== ACACB Acetyl-CoA carboxylase 2, Homo sapiens ==

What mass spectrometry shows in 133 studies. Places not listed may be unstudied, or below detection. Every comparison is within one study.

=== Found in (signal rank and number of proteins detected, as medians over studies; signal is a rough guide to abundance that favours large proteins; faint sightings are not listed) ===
- brown adipocytes  rank 150 of 3100 (1 study)
- cultured adipocytes  rank 330 of 6000 (1 study)
- visceral adipose tissue  rank 230 of 2300 (3 studies, 210 to 310)
- SGBS preadipocytes  rank 290 of 2600 (1 study)
- adipocytes  rank 370 of 3700 (2 studies, 4 to 740)
- subcutaneous adipose tissue  rank 400 of 3100 (4 studies, 300 to 1600)
- liver spheroids  rank 580 of 3700 (2 studies, 370 to 790)
- hepatocytes  rank 690 of 3500 (7 studies, 470 to 1600)
- liver  rank 820 of 4700 (19 studies, middle half 570 to 1100)
- soleus muscle  rank 1000 of 5800 (1 study)
- A2780 cells  rank 1200 of 7300 (1 study)
- primary hepatocytes  rank 1200 of 5400 (2 studies, 1000 to 1300)
- left ventricle myocardium  rank 900 of 2700 (1 study)
- breast  rank 1300 of 5000 (2 studies, 770 to 1800)
- metastatic pancreatic ductal adenocarcinoma tumor  rank 1600 of 7000 (1 study)
- thoracic aorta  rank 1600 of 6800 (1 study)
- synovial membrane  rank 1600 of 7000 (1 study)
- heart left ventricle  rank 1600 of 5500 (3 studies, 480 to 2100)
- KCNR cells  rank 2200 of 8700 (1 study)
- hepatocyte spheroids  rank 1300 of 3200 (3 studies, 740 to 1600)
- neuroepithelial stem cells  rank 1500 of 3200 (1 study)
- Mast97 cells  rank 2400 of 8700 (1 study)
- lymphoma cell lines  rank 2500 of 9100 (1 study)
- skull  rank 1600 of 3300 (1 study)
- THP-1 macrophages (Homo sapiens with Vaccinia virus)  rank 2500 of 7200 (1 study)
- MAST109 cells  rank 2800 of 8700 (1 study)
- skeletal muscle fibers  rank 1600 of 2600 (2 studies, 1300 to 1800)
- left atrium  rank 2300 of 5300 (1 study)
- skeletal muscle  rank 1900 of 3700 (4 studies, 800 to 2700)
- Caki-1 cells  rank 1500 of 2200 (1 study)
- aortic smooth muscle cells  rank 2300 of 5300 (1 study)
- ACH-3P cells  rank 1600 of 2600 (1 study)
- left ventricle  rank 2500 of 5600 (4 studies, 1400 to 3300)
- right atrium  rank 2400 of 5200 (2 studies, 2000 to 2800)
- myocardium  rank 1800 of 2800 (1 study)
- K029A cells  rank 3000 of 6600 (1 study)
- differentiated neurons  rank 2100 of 3200 (1 study)
- pheochromocytoma cells  rank 2300 of 3600 (1 study)
- hCMEC/D3 cells  rank 2200 of 3200 (1 study)
- occipital cortex  rank 2400 of 3800 (1 study)
- MCF10A cells  rank 3400 of 7300 (2 studies, 1800 to 5000)
- parietal cortex  rank 2400 of 3700 (1 study)
- SH-SY5Y cells  rank 3900 of 9000 (2 studies, 2900 to 4800)
- adrenal gland  rank 3400 of 6900 (2 studies, 3000 to 3900)
- glioblastoma  rank 3800 of 8300 (2 studies, 3600 to 4000)
- heart  rank 2800 of 4300 (2 studies, 2500 to 3000)
- lung adenocarcinoma cells  rank 3500 of 7100 (2 studies, 3300 to 3700)
- urothelial cells  rank 3700 of 7500 (1 study)
- urothelial cells (Homo sapiens with BK polyomavirus)  rank 3700 of 7500 (1 study)
- PANC-1 cells  rank 3800 of 7600 (2 studies, 2900 to 4600)
- renal proximal tubular epithelial cells (Homo sapiens with BK polyomavirus)  rank 3800 of 7500 (1 study)
- renal proximal tubular epithelial cells  rank 3900 of 7500 (1 study)
- melanoma  rank 4000 of 7300 (1 study)
- medulloblastoma  rank 3900 of 7200 (1 study)
- fibroblasts (Homo sapiens with human cytomegalovirus)  rank 3800 of 6600 (1 study)
- pericytes (Homo sapiens with Human immunodeficiency virus 1 with Severe acute respiratory syndrome coronavirus 2)  rank 3800 of 6500 (1 study)
- pancreatic islets  rank 4000 of 6900 (1 study)
- HaCaT cells (Homo sapiens with Human alphaherpesvirus 1)  rank 3600 of 5800 (1 study)
- pericytes (Homo sapiens with Severe acute respiratory syndrome coronavirus 2)  rank 3900 of 6500 (1 study)
- pericytes  rank 3900 of 6500 (1 study)
- HaCaT cells  rank 3700 of 5800 (1 study)
- Ewing sarcoma cells  rank 4300 of 7300 (1 study)
- interventricular septum  rank 3700 of 5400 (1 study)
- fibroblasts  rank 4300 of 6800 (1 study)
- HMC3 cells  rank 4800 of 8200 (1 study)
- kidney  rank 4300 of 6400 (1 study)
- pancreatic neuroendocrine neoplasm  rank 4600 of 7000 (1 study)
- MV4-11 cells  rank 5100 of 7400 (1 study)
- D283 Med cells  rank 6000 of 9600 (1 study)
- iPSC-derived cardiomyocytes  rank 7300 of 11000 (1 study)

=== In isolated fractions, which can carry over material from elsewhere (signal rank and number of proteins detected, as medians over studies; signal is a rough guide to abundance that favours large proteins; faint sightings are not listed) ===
- breast adipose tissue, extracellular vesicles  rank 53 of 2300 (1 study)
- plasma cells, cell surface  rank 90 of 3500 (1 study)
- adipocytes, mitochondria  rank 100 of 2000 (1 study)
- adipocytes, culture medium  rank 110 of 1600 (1 study)
- MDA-MB-231 cells, mitochondria  rank 330 of 2100 (1 study)
- liver, microsomes  rank 580 of 3800 (1 study)
- MCF-12F cells, mitochondria  rank 470 of 2100 (1 study)
- liver, low-speed pellet  rank 910 of 3600 (1 study)

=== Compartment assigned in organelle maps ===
- cytosol (UniProt gives mitochondrion)  NCI-H2009 cells

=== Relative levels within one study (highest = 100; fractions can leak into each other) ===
- pleura cancer cell lines 100, biliary tract cancer cell lines 55, liver cancer cell lines 50, kidney cancer cell lines 49, down to bone cancer cell lines 24
- HCC1419 cells 100, MCF7 cells 37, HCC38 cells 36, SUM149PT cells 32, down to T47D cells 22
- KARPAS-45 cells 100, MOLT-14 cells 93, MOLT-3 cells 88, MOLT-17 cells 82, down to MHH-CALL-4 cells 14
- adipocytes 100, white adipose tissue 66, stromal vascular fraction 7
- MDA-MB-231 cells mitochondria 100, MCF-12F cells mitochondria 84, T47D cells mitochondria 11

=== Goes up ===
- human bone marrow-derived mesenchymal stromal cells expanded in culture | adipogenic differentiation (14 days) vs undifferentiated | quantified only in Adipocytes (n=5)
- adipocytes differentiated in culture from stromal vascular fraction cells of human subcutaneous adipose tissue | rosiglitazone vs solvent control | 27-fold (n=7)
- full-thickness skin biopsies from leg wounds of healthy older adults | 2 days after wounding vs 1 day after wounding | 2.7-fold (n=14)
- full-thickness skin biopsies from leg wounds of healthy older adults | 7 days after wounding vs 1 day after wounding | 2.3-fold (n=14)
- PMA-differentiated human THP-1 macrophages | MVA infection (12 h) vs mock-infected (12 h) | 1.6-fold (n=2)
- PMA-differentiated human THP-1 macrophages | MVA infection with cytosine arabinoside (12 h) vs mock-infected (12 h) | 1.6-fold (n=2)
- human U1 promonocytic cells latently infected with HIV-1 | DON vs untreated | 1.8-fold (n=3)
- human U1 promonocytic cells latently infected with HIV-1 | DON plus prostratin vs untreated | 2.8-fold (n=3)

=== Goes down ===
- surgically resected breast tissue from patients with triple-negative breast cancer | triple-negative breast tumor vs matched adjacent non-tumor tissue | 8.2-fold (n=9)
- human neocortex-derived neuroepithelial stem cell cultures | 60 days of differentiation vs undifferentiated stem cells | 2.6-fold (n=3)
- human neocortex-derived neuroepithelial stem cell cultures | 90 days of differentiation vs undifferentiated stem cells | 4.9-fold (n=3)
- human neocortex-derived neuroepithelial stem cell cultures | 120 days of differentiation vs undifferentiated stem cells | 2.9-fold (n=2)
- left ventricular myocardium of adult women | non-peripartum cardiomyopathy vs healthy donors | 1.4-fold (n=4)
- H9 human embryonic stem cells differentiating into induced neurons by NGN2 induction | day 1 vs day 0 of neuronal differentiation | 1.3-fold (n=2)
- H9 human embryonic stem cells differentiating into induced neurons by NGN2 induction | day 2 vs day 0 of neuronal differentiation | 1.6-fold (n=2)
- H9 human embryonic stem cells differentiating into induced neurons by NGN2 induction | day 4 vs day 0 of neuronal differentiation | 2.8-fold (n=2)
- H9 human embryonic stem cells differentiating into induced neurons by NGN2 induction | day 6 vs day 0 of neuronal differentiation | 2.8-fold (n=2); this study has 3 more such comparisons
- lysosomes isolated by Lyso-IP from human K562 CRISPRi cells (total lysosomal extract) | MYLIP knockdown vs non-targeting control | 4.9-fold (n=3)
- liver tissue from patients with hepatocellular carcinoma | hepatocellular carcinoma tumor vs adjacent non-tumor tissue | 7.5-fold (n=124)
- liver tissue of hepatocellular carcinoma patients | hepatocellular carcinoma tumor vs matched adjacent non-tumor tissue | 11-fold (n=8)
- formalin-fixed paraffin-embedded liver tissue from patients with hepatocellular carcinoma | lymphocyte-rich hepatocellular carcinoma vs adjacent normal tissue | 2.7-fold (n=13)
- immune cell-depleted cell pellets (tumor, hepatocyte and stromal cells) from liver tissue of patients with hepatocellular carcinoma | hepatocellular carcinoma tumor vs adjacent non-tumorous liver | 7.4-fold (n=29)
- RIPA-soluble protein fraction of human liver tissue | severe alcohol-related hepatitis vs healthy liver | 7-fold (n=11)
- RIPA-soluble protein fraction of human liver tissue | alcohol-related cirrhosis vs healthy liver | 3.9-fold (n=11)
- RIPA-insoluble protein fraction of human liver tissue | severe alcohol-related hepatitis vs healthy liver | 4.4-fold (n=11)
- in vitro differentiated human SGBS adipocytes | 10 µM TBBPA vs DMSO (8 days) | 2-fold (n=4)
- in vitro differentiated human SGBS adipocytes | 10 µM TCBPA vs DMSO (8 days) | 1.5-fold (n=4)
- human naive pluripotent stem cells differentiated in 2D culture toward trophectoderm | 2% DMSO vs N2B27 medium without DMSO | 1.6-fold
- tissue-engineered human veins | reconditioning with whole blood vs decellularized | 2-fold (n=15)
- visceral abdominal adipose tissue of adults | severe obesity vs non-obese controls | 1.6-fold (n=16)
- human VL-17A cells (HepG2 derivative overexpressing alcohol dehydrogenase and CYP2E1) | 100 mM ethanol for 48 h vs untreated | 2-fold (n=5)

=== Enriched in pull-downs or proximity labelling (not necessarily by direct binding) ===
- PhastID proximity-labeling streptavidin pull-downs from human A549 cells | wild-type KRAS PhastID pull-down vs no-bait control | 72-fold (n=3)
- PhastID proximity-labeling streptavidin pull-downs from human A549 cells | KRAS G12C PhastID pull-down vs no-bait control | 82-fold (n=3)
- PhastID proximity-labeling streptavidin pull-downs from human A549 cells | KRAS G12D PhastID pull-down vs no-bait control | 42-fold (n=3)
- PhastID proximity-labeling streptavidin pull-downs from human A549 cells | KRAS G12V PhastID pull-down vs no-bait control | 13-fold (n=3)
- streptavidin pull-downs of biotinylated proteins from CD9-knockout human A549 lung epithelial cells | CD9-TurboID vs cytosolic TurboID, 30 min biotin | 13-fold (n=3)
- RNA pull-downs from nuclear extract of human cultured cells | modified AMANZI A RNA pull-down vs sense control RNA pull-down | 3.3-fold (n=3)
- RNA pull-downs from nuclear extract of human cultured cells | unmodified AMANZI A RNA pull-down vs sense control RNA pull-down | 2.3-fold (n=3)
- RNA pull-downs from nuclear extract of human cultured cells | AMANZI G RNA pull-down vs sense control RNA pull-down | 3.1-fold (n=3)
- streptavidin pull-downs of biotinylated proteins from cultured human epithelial cells expressing BioID2 constructs | BioID2-CRBN pull-down vs control | 3.4-fold (n=5)
- streptavidin pull-downs of BioID-labelled proteins from human Flp-In T-REx 293 cells | PIH1D1 BioID vs EGFP BioID, with FBS | 4.6-fold (n=3)
- streptavidin pull-downs of BioID-labelled proteins from human Flp-In T-REx 293 cells | PIH1D1 BioID vs EGFP BioID, starvation | 2.1-fold (n=3)
- streptavidin BioID pull-downs from human HEK293 T-REx Flp-In cells | BirA*-CAPAM pull-down vs BirA* alone | quantified only in CAPAM bait (n=3)
- streptavidin pull-downs of miniTurbo proximity labelling in human Flp-In T-REx 293 cells | RIPK2-miniTurbo pull-down vs GFP-miniTurbo, both DMSO | 2.3-fold (n=3)
- streptavidin pull-downs of APEX2-biotinylated proteins from human HEK293T cells | lysosomal APEX2 (LAMP1) vs cytosolic APEX2 (NES) | 12-fold (n=3)
- streptavidin pull-downs from human HEK293 T-REx cells expressing BirA*-FLAG fusions, induced with tetracycline and treated with biotin | EPHA2-BirA*-FLAG BioID vs YFP-BirA*-FLAG control | quantified only in EPHA2 BioID (n=3)
- BioID proximity-labelled proteins from human T-REx HEK293 cells | NS4B BioID vs negative control | 21-fold (n=4)
- streptavidin pull-downs of biotinylated proteins from human U87-MG cells expressing doxycycline-induced MX2 constructs with TurboID | MX2-TurboID fusion vs TurboID released from MX2 (T2A control), both infected with HSV-1 | quantified only in MX2 HSV-1 (n=4)

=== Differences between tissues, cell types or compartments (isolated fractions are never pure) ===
- Homo sapiens | primary adipocytes vs stromal vascular fraction | 14-fold higher (n=7)
- Homo sapiens | hepatic stellate cells vs hepatocytes | quantified only in Hepatocytes (n=3)
- Homo sapiens | liver sinusoidal endothelial cells vs hepatocytes | quantified only in Hepatocytes (n=3)
- human neural stem cells | nucleus vs cytosol | 2.1-fold lower (n=4)
- Homo sapiens | visceral vs subcutaneous adipose tissue | 2.8-fold higher (n=32)
- Homo sapiens | whole adipose tissue vs stromal vascular fraction | 9.5-fold higher (n=7)

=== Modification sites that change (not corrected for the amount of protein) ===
- S1350 phosphorylation (O00763): differentiated human SGBS adipocytes at day 12 | 2 µM rosiglitazone vs solvent control | quantified only in rosiglitazone (n=4)
- S1414 phosphorylation (O00763): differentiated human SGBS adipocytes at day 12 | 2 µM rosiglitazone vs solvent control | quantified only in rosiglitazone (n=4)
- S192 phosphorylation (O00763): differentiated human SGBS adipocytes at day 12 | 2 µM rosiglitazone vs solvent control | 55-fold higher (n=4)
- S192 phosphorylation (O00763): differentiated human SGBS adipocytes at day 12 vs human SGBS preadipocytes | differentiated adipocytes (solvent) vs preadipocytes | quantified only in solvent (n=4)
- S195 phosphorylation (O00763): differentiated human SGBS adipocytes at day 12 | 2 µM rosiglitazone vs solvent control | 62-fold higher (n=4)
- S195 phosphorylation (O00763): differentiated human SGBS adipocytes at day 12 vs human SGBS preadipocytes | differentiated adipocytes (solvent) vs preadipocytes | quantified only in solvent (n=4)
- S222 phosphorylation (O00763): differentiated human SGBS adipocytes at day 12 | 2 µM rosiglitazone vs solvent control | 120-fold higher (n=4)
- S35 phosphorylation (O00763): differentiated human SGBS adipocytes at day 12 | 2 µM rosiglitazone vs solvent control | 20-fold higher (n=4)
- S35 phosphorylation (O00763): differentiated human SGBS adipocytes at day 12 vs human SGBS preadipocytes | differentiated adipocytes (solvent) vs preadipocytes | quantified only in solvent (n=4)
- S37 phosphorylation (O00763): differentiated human SGBS adipocytes at day 12 | 2 µM rosiglitazone vs solvent control | 13-fold higher (n=4)
- S91 phosphorylation (O00763): left ventricle myocardium of adult humans | advanced heart failure vs non-failing control | 1.9-fold lower (n=8)
- S91 phosphorylation (O00763): differentiated human SGBS adipocytes at day 12 | 2 µM rosiglitazone vs solvent control | 18-fold higher (n=4)
- S91 phosphorylation (O00763): differentiated human SGBS adipocytes at day 12 vs human SGBS preadipocytes | differentiated adipocytes (solvent) vs preadipocytes | 75-fold higher (n=4)
- T216 phosphorylation (O00763): differentiated human SGBS adipocytes at day 12 | 2 µM rosiglitazone vs solvent control | quantified only in rosiglitazone (n=4)